CA8 Carbonic anhydrase 8, Sus scrofa

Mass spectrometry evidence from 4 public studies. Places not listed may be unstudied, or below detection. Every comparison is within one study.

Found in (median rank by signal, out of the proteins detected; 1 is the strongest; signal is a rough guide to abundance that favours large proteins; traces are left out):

- pancreas  no. 1500 of 6900 (1 study)
- lung  no. 1600 of 4200 (2 studies, 1400 to 1800)
- lung  no. 3200 of 4600 (1 study)